Proteins co-purifying with Flag-tagged CtBP1 R342W from human HTB17 glioblastoma cells

Human HTB17 glioblastoma cells expressing 3xFlag-tagged CtBP1 carrying the R342W substitution were compared with cells carrying an empty 3xFlag vector. Anti-Flag bead pull-downs were analysed by spectral counting. The R342W change recurs de novo in a neurodevelopmental disorder. It lies near the cleft through which the corepressor CtBP1 binds its PXDLS-motif partners.

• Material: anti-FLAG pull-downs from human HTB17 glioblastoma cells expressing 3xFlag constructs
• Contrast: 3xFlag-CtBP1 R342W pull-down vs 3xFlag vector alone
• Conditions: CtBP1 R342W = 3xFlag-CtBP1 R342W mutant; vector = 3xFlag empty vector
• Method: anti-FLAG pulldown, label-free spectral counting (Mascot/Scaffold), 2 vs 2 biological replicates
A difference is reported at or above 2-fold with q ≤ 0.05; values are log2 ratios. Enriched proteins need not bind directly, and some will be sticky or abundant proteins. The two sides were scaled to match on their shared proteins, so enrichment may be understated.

Of 430 proteins compared, 1 was enriched.

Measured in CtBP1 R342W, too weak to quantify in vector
gene,replicates_detected
CTBP1,2/2

The CtBP1 bait stands clearly above the vector background. This compares the mutant with empty vector, not with wild-type CtBP1, so it cannot test the study's finding that the mutant binds several chromatin-modifying factors more weakly.